LARS1, Leucyl-tRNA synthetase in Canis lupus

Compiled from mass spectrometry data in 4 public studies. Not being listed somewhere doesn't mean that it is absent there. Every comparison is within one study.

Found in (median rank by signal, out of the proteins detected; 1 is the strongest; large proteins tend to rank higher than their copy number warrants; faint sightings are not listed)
endothelial colony-forming cells  rank 180 of 7200 (1 study)
mammary tumor  rank 740 of 2000 (1 study)
MDCK cells (Canis lupus familiaris with Influenza A virus)  rank 650 of 1300 (1 study)
SI-6 cells (Canis lupus familiaris with Influenza A virus)  rank 660 of 1300 (1 study)

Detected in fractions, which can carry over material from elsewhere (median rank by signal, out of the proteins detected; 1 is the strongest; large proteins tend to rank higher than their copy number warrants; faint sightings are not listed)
dog uterine stromal cells, extracellular vesicles  rank 590 of 2200 (1 study)